**ACOX1, Peroxisomal acyl-coenzyme A oxidase 1 in Homo sapiens (entries 1 to 233 of 933)**

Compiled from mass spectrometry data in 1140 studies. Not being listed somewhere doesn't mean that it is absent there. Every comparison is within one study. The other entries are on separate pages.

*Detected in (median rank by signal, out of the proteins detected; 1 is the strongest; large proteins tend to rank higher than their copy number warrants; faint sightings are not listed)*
NUGC-4 cells  #92 of 2300 (1 study)
HepAD38 cells  #150 of 4400 (1 study)
organotypic epidermis  #200 of 6700 (1 study)
NUGC cells  #120 of 2200 (1 study)
jejunal enterocytes  #280 of 6200 (1 study)
intestinal epithelial cell monolayers  #350 of 5500 (1 study)
liver spheroids  #300 of 3700 (2 studies, 200 to 410)
intestinal organoid monolayers (Homo sapiens with microbial community)  #400 of 6300 (1 study)
hepatocytes  #310 of 3500 (7 studies, 230 to 530)
jejunal mucosa  #450 of 6400 (1 study)
differentiated neural progenitor cells  #430 of 5900 (1 study)
colon cancer cells  #440 of 6100 (1 study)
liver  #380 of 4700 (21 studies, middle half 290 to 620)
hepatocyte spheroids  #320 of 3200 (3 studies, 240 to 360)
kidney tubulointerstitium  #490 of 6800 (1 study)
small intestine epithelium  #180 of 890 (1 study)
ileal surface epithelium  #200 of 1100 (1 study)
proximal tubular epithelial cells  #500 of 6400 (1 study)
RT-112 cells  #330 of 2600 (1 study)
enteroids  #540 of 6300 (1 study)
TT cells  #660 of 8100 (1 study)
kidney cortex  #500 of 4600 (2 studies, 480 to 520)
urothelial tumor cells  #460 of 3700 (1 study)
hepatocyte-like cells  #440 of 3300 (1 study)
SU.86.86 cells  #690 of 7900 (1 study)
BT-20 cells  #610 of 6000 (2 studies, 380 to 840)
renal proximal tubular epithelial cells  #710 of 7500 (1 study)
skin organoid epidermis  #690 of 7100 (1 study)
BJ fibroblasts  #420 of 2500 (1 study)
MDA-MB-468 cells  #630 of 5600 (5 studies, 470 to 730)
VL-17A cells  #660 of 6100 (1 study)
renal proximal tubular epithelial cells (Homo sapiens with BK polyomavirus)  #740 of 7500 (1 study)
C3A cells  #500 of 3400 (1 study)
Huh7 cells (Homo sapiens with Severe acute respiratory syndrome coronavirus 2)  #760 of 7600 (1 study)
urothelial tumoroids  #540 of 3800 (1 study)
ileum  #530 of 3500 (1 study)
NIH:OVCAR-3 cells  #630 of 4900 (1 study)
ReN-derived astrocytes  #440 of 2300 (1 study)
cortical organoids  #650 of 4900 (4 studies, 290 to 850)
jejunal enteroids  #770 of 6700 (1 study)
primary hepatocytes  #670 of 4900 (3 studies, 360 to 680)
THP-1 macrophages (Homo sapiens with Vaccinia virus)  #810 of 7200 (1 study)
GSC456 glioblastoma stem cells  #820 of 7000 (1 study)
Hep3B2.1-7 cells  #800 of 6600 (1 study)
Huh7 cells (Homo sapiens with MERS coronavirus)  #820 of 6900 (1 study)
pericytes  #800 of 6500 (1 study)
HBLAK cells  #500 of 2400 (1 study)
colon goblet cells  #840 of 6800 (1 study)
LNCaP AI cells  #850 of 6700 (1 study)
NB1 cells  #960 of 8300 (2 studies, 570 to 1300)
adipocytes  #640 of 3700 (2 studies, 250 to 1000)
platelets  #610 of 3300 (6 studies, 400 to 1300)
choroid plexus organoids  #840 of 6300 (1 study)
VM-Cub-1 cells  #530 of 2400 (1 study)
osteosarcoma cells  #920 of 7100 (1 study)
occipital artery  #710 of 4200 (1 study)
GP2d cells  #870 of 6200 (1 study)
SNU-423 cells  #920 of 6600 (1 study)
Purkinje cells  #660 of 3400 (1 study)
placenta barrier model  #960 of 7000 (1 study)
HepG2 cells  #880 of 5800 (21 studies, middle half 550 to 1200)
induced hepatocytes  #900 of 5900 (1 study)
PC-3 cells  #900 of 5800 (10 studies, middle half 830 to 1200)
pancreatic cancer cells  #940 of 6300 (3 studies, 590 to 2300)
astrocytes (Homo sapiens with Severe acute respiratory syndrome coronavirus 2)  #900 of 5600 (1 study)
blood neutrophils  #710 of 3500 (10 studies, middle half 640 to 1000)
CaOV3 cells  #860 of 5000 (1 study)
colorectal cancer organoids  #970 of 6200 (3 studies, 680 to 2000)
bile duct  #840 of 4600 (1 study)
pancreatic duct-like organoids  #880 of 5200 (2 studies, 880 to 890)
astrocytes (Homo sapiens with Human immunodeficiency virus 1 with Severe acute respiratory syndrome coronavirus 2)  #920 of 5600 (1 study)
stratum corneum  #730 of 3500 (1 study)
kidney  #620 of 2500 (9 studies, middle half 410 to 700)
synovial fibroblasts  #580 of 2200 (1 study)
LNCaP cells  #890 of 5000 (8 studies, middle half 520 to 960)
cervical squamous cell carcinoma cells  #1000 of 6300 (1 study)
Ishikawa cells  #940 of 5400 (2 studies, 930 to 960)
osteoblasts  #1100 of 7100 (1 study)
pancreatic cancer cell lines  #770 of 3500 (1 study)
LS180 cells  #1400 of 11000 (1 study)
KYSE-270 cells  #1200 of 8300 (1 study)
293T cells  #1100 of 7600 (1 study)
293T cells (Homo sapiens with Severe acute respiratory syndrome coronavirus 2)  #1100 of 7600 (1 study)
OE19 cells  #750 of 3200 (1 study)
neutrophils  #710 of 2900 (5 studies, 250 to 1500)
SK-BR-3 cells  #880 of 4400 (2 studies, 660 to 1100)
kidney tubules  #940 of 5000 (1 study)
BT-474 cells  #1000 of 5800 (4 studies, 570 to 1800)
blood platelets  #690 of 2600 (4 studies, 470 to 1200)
OVSAHO cells  #970 of 5000 (1 study)
colon mucosa  #840 of 3700 (4 studies, 710 to 1400)
3D bone model  #800 of 3300 (1 study)
MKN45 cells  #680 of 2400 (1 study)
D283 Med cells  #1400 of 9600 (1 study)
liver metastasis  #1200 of 7000 (1 study)
amnion  #640 of 2100 (1 study)
sputum  #660 of 2200 (2 studies, 530 to 800)
MKN cells  #670 of 2200 (1 study)
Huh7 cells  #1200 of 7300 (10 studies, middle half 790 to 1700)
microglia  #1200 of 7200 (1 study)
pericytes (Homo sapiens with Human immunodeficiency virus 1 with Severe acute respiratory syndrome coronavirus 2)  #1100 of 6500 (1 study)
1411H cells  #660 of 2100 (1 study)
HFFF2 cells (Homo sapiens with Human betaherpesvirus 5)  #1200 of 6800 (1 study)
limbal epithelial stem cells  #940 of 4100 (1 study)
OV231 cells  #1200 of 7200 (1 study)
NALM-6 cells  #1300 of 8100 (1 study)
gastric cancer cell lines  #1300 of 7500 (1 study)
terminal ileum  #580 of 1500 (1 study)
Huh7 cells (Homo sapiens with SARS coronavirus)  #1200 of 6500 (1 study)
duodenum  #580 of 1500 (1 study)
LS1034 cells  #1300 of 7900 (1 study)
retinal pigment epithelium  #1300 of 7100 (1 study)
pericytes (Homo sapiens with Severe acute respiratory syndrome coronavirus 2)  #1200 of 6500 (1 study)
ERα-CALUX cells  #1100 of 4700 (1 study)
bladder cancer cell lines  #1100 of 4900 (1 study)
iPSC-derived astrocytes  #1300 of 6800 (4 studies, 580 to 1900)
temporal artery  #1000 of 4200 (1 study)
LGG275 astrocytoma cells  #1100 of 5300 (1 study)
hepatic stellate cells  #1300 of 6400 (1 study)
iPSC-derived astrocytes (Homo sapiens with JC polyomavirus)  #1400 of 7600 (1 study)
hTERT RPE-1 cells  #1300 of 7100 (3 studies, 1100 to 1900)
MelJuSo cells  #1300 of 6700 (1 study)
epidermal keratinocytes  #930 of 3400 (2 studies, 780 to 1100)
granulosa cells  #1000 of 4000 (4 studies, 600 to 1900)
OECM-1 cells  #1300 of 6700 (1 study)
Flp-In T-REx 293 cells  #1500 of 8300 (1 study)
astrocytes  #1100 of 4800 (2 studies, 870 to 1400)
2-cell embryo  #1300 of 6100 (1 study)
urothelial cells (Homo sapiens with BK polyomavirus)  #1400 of 7500 (1 study)
kidney tubular epithelial cells  #1600 of 9200 (1 study)
bone marrow mesenchymal stem cells  #1200 of 5500 (2 studies, 980 to 1500)
OCI-AML3 cells  #1100 of 4300 (3 studies, 1000 to 1900)
macrophages  #1000 of 3600 (2 studies, 500 to 1500)
urothelial cells  #1400 of 7500 (1 study)
diffuse intrinsic pontine glioma cells  #960 of 3300 (1 study)
MCF7 and T47D cells  #1400 of 7400 (1 study)
N/TERT-1 keratinocytes  #1400 of 6900 (1 study)
intestine  #820 of 2400 (2 studies, 340 to 1300)
monocyte-derived mature dendritic cells  #1100 of 3900 (1 study)
RERF-LC-KJ cells  #970 of 3300 (1 study)
olfactory neuroepithelial cells  #920 of 2900 (1 study)
DKFZ-BT66 cells  #1300 of 5700 (1 study)
Caco-2 cells  #1200 of 4900 (6 studies, 770 to 2800)
myoblasts (Homo sapiens with Zika virus)  #980 of 3300 (1 study)
THP-1 macrophages  #1200 of 4800 (8 studies, middle half 930 to 1600)
bronchial epithelial cells (Homo sapiens with Severe acute respiratory syndrome-related coronavirus)  #1300 of 5400 (1 study)
SK-N-SH cells (Homo sapiens with Severe acute respiratory syndrome coronavirus 2)  #1200 of 4600 (1 study)
HLE-B3 cells  #1200 of 4600 (1 study)
mature monocyte-derived dendritic cells  #1100 of 3800 (1 study)
Ewing sarcoma xenograft tumors (Homo sapiens with Mus musculus)  #1300 of 5600 (1 study)
iPSC-derived cortical neurons  #1300 of 5500 (2 studies, 990 to 1600)
NCI-H660 cells  #1700 of 9500 (1 study)
bronchial epithelial cells (Homo sapiens with Severe acute respiratory syndrome coronavirus 2)  #1300 of 5400 (1 study)
HT-29 cells  #1500 of 6800 (5 studies, 600 to 2700)
RH36 cells  #1100 of 4300 (1 study)
subcutaneous adipose tissue  #980 of 3100 (4 studies, 760 to 2800)
HCCLM3 cells  #1400 of 5800 (1 study)
cortical neurons  #820 of 2200 (1 study)
RKO cells  #1300 of 5600 (8 studies, middle half 1200 to 2100)
HaCaT cells (Homo sapiens with Human alphaherpesvirus 1)  #1400 of 5800 (1 study)
lung  #1400 of 5800 (5 studies, 920 to 2000)
T47D cells  #1200 of 4300 (8 studies, middle half 940 to 1400)
epidermis of skin equivalent  #1100 of 3700 (1 study)
cerebral organoids  #1400 of 5700 (8 studies, middle half 570 to 2100)
HSMM-C3 cells  #1200 of 4100 (1 study)
differentiated neurons  #1000 of 3200 (1 study)
BT12 cells  #890 of 2400 (1 study)
TIG-3 cells  #1500 of 6700 (1 study)
Ewing sarcoma cells  #1600 of 7300 (1 study)
JHOC-5 cells  #1500 of 6900 (2 studies, 820 to 2200)
brain organoids (Homo sapiens with Oropouche virus)  #1300 of 5200 (1 study)
HCT116 cells  #1400 of 5400 (32 studies, middle half 1300 to 1900)
hepatic progenitor cells  #1100 of 3400 (1 study)
fibroblasts (Homo sapiens with Human betaherpesvirus 5)  #1600 of 6900 (1 study)
TEX cells  #1500 of 6800 (1 study)
myoblasts  #980 of 2700 (2 studies, 950 to 1000)
LM2 cells  #1600 of 7400 (1 study)
COR-L24 cells  #1800 of 8500 (1 study)
NCI-H292 cells  #870 of 2000 (1 study)
OE33 cells  #1300 of 4600 (2 studies, 1100 to 1500)
iPSC-derived microglia  #1600 of 6700 (2 studies)
PEO1 cells  #1500 of 6300 (1 study)
metastatic pancreatic ductal adenocarcinoma tumor  #1600 of 7000 (1 study)
oocytes  #850 of 1900 (1 study)
low-grade serous ovarian cancer cells  #1100 of 3400 (1 study)
1321N1 cells  #2000 of 11000 (1 study)
Huh7 cells (Homo sapiens with Dengue virus)  #830 of 1800 (1 study)
SW1710 cells  #980 of 2500 (1 study)
Huh7 cells (Homo sapiens with Poliovirus)  #820 of 1800 (1 study)
KM12L4a cells  #1500 of 5600 (1 study)
HAP1 cells  #1600 of 7000 (12 studies, middle half 1300 to 1900)
AGS cells  #1400 of 5300 (3 studies, 1100 to 2000)
SH-SY5Y cells  #1700 of 7300 (14 studies, middle half 1500 to 1900)
Hs 578T cells  #1500 of 5600 (2 studies, 1300 to 1600)
iPSC-derived retinal pigment epithelium  #1700 of 7600 (1 study)
liver microtissues  #720 of 1300 (1 study)
lymphoma cell lines  #1900 of 9100 (1 study)
SW620 cells  #1600 of 6500 (5 studies, 1500 to 2400)
MUTZ-3 cells  #1300 of 4200 (1 study)
Mono-Mac-6 cells  #1500 of 6000 (1 study)
HL-60 cells  #1500 of 5700 (3 studies, 1500 to 2500)
U2OS cells  #1400 of 5000 (19 studies, middle half 1100 to 2000)
pancreatic tumor epithelium  #1100 of 3200 (1 study)
testis  #1300 of 3900 (2 studies, 870 to 1600)
HFFF2 cells  #1600 of 6700 (1 study)
HEL cells  #1500 of 5500 (1 study)
KBM-7 cells  #1800 of 7500 (1 study)
neuroepithelial stem cells  #1200 of 3200 (1 study)
iPSC-derived neural cells  #1800 of 8300 (1 study)
Calu-3 cells  #1800 of 7400 (2 studies, 1600 to 1900)
RD cells  #1800 of 7700 (2 studies, 1700 to 1900)
esophageal epithelium  #1000 of 2500 (1 study)
brown adipocytes  #1100 of 3100 (1 study)
colon  #1400 of 4400 (6 studies, 1200 to 1800)
glioblastoma tumor  #1100 of 3100 (1 study)
HFFF-TERT fibroblasts (Homo sapiens with Human betaherpesvirus 5)  #1700 of 7000 (2 studies, 1300 to 2100)
giant cell tumor of bone cells  #1700 of 7000 (1 study)
urinary bladder  #1400 of 4600 (1 study)
KM12C cells  #1700 of 6800 (1 study)
PSN1 cells  #1900 of 8900 (1 study)
cholangiocytes  #1800 of 7500 (1 study)
germinal vesicle oocytes  #1600 of 6000 (1 study)
prostate cancer cells  #1700 of 7100 (3 studies, 200 to 1900)
Jurkat cells  #1600 of 5900 (18 studies, middle half 1300 to 2200)
monocyte-derived mature dendritic cells (Homo sapiens with Human alphaherpesvirus 1)  #1300 of 3900 (1 study)
mature monocyte-derived dendritic cells (Homo sapiens with human herpesvirus 1)  #1300 of 3800 (1 study)
cultured breast cell line  #1700 of 6900 (1 study)
A549 cells (Homo sapiens with Influenza A virus)  #1800 of 7100 (4 studies, 1600 to 2900)
BT-549 cells  #1700 of 7000 (3 studies, 1700 to 2500)
HUVEC  #1700 of 6300 (6 studies, 880 to 3400)
HFE cells  #860 of 1700 (1 study)
epidermis  #1000 of 2300 (3 studies, 770 to 1700)
HepaRG cells  #990 of 2200 (3 studies, 670 to 1300)